yjjU – Uncharacterized protein YjjU in Escherichia coli

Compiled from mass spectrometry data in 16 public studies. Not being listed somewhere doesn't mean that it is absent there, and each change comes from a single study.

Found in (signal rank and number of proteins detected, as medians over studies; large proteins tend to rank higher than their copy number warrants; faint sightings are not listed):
* cultured cells — #1100 of 2500 (10 studies, middle half 1000 to 1500)
* cultured cells (Escherichia coli with Escherichia phage hildybeyeler) — #1500 of 2400 (1 study)

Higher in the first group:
* TMN vs water control, in biofilms of Escherichia coli strain Ec775: 1.5-fold (n=4)
* 45 min outgrowth vs stationary phase (0 min), in Escherichia coli K-12 cells growing in LB: 7.4-fold (n=2)
* 90 min outgrowth vs stationary phase (0 min), in Escherichia coli K-12 cells growing in LB: 3.8-fold (n=2)
* exponential phase vs lag phase, in Escherichia coli K-12 DH5α cells grown in M9LB medium: 1.8-fold (n=3)
* early stationary phase vs exponential phase, in Escherichia coli K-12 DH5α cells grown in M9LB medium: 1.7-fold (n=3)
* nitroxoline-resistant mutant M1 vs wild type, in Escherichia coli ATCC 25922 grown to early stationary phase in Mueller-Hinton broth: 3.3-fold (n=4)
* nitroxoline-resistant mutant M7 vs wild type, in Escherichia coli ATCC 25922 grown to early stationary phase in Mueller-Hinton broth: 2.1-fold (n=4)
* lon E240K suppressor vs rnpA49 parent, both at 30 C, in Escherichia coli K-12 MG1655 cultures: 2.1-fold (n=2)
* lon E240K suppressor vs rnpA49 parent, both at 40 C, in Escherichia coli K-12 MG1655 cultures: 2-fold (n=2)

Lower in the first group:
* editing-deficient IleRS vs wild-type IleRS, both with clpB deletion and valine added, in Escherichia coli K-12 cells: 2.6-fold (n=4)
* editing-deficient IleRS vs wild-type IleRS, both with clpB deletion and norvaline added, in Escherichia coli K-12 cells: 2.1-fold (n=4)
* valine added vs no addition, editing-deficient IleRS with clpB deletion, in Escherichia coli K-12 cells: 1.7-fold (n=4)
* norvaline added vs no addition, editing-deficient IleRS with clpB deletion, in Escherichia coli K-12 cells: 1.9-fold (n=4); this study has 2 more such comparisons
* fur deletion vs wild type, anaerobic growth, in Escherichia coli K-12 MG1655 cells grown in MOPS glucose minimal medium: 2.1-fold (n=3)
* aerobic vs anaerobic growth, wild type, in Escherichia coli K-12 MG1655 cells grown in MOPS glucose minimal medium: 2.1-fold (n=3)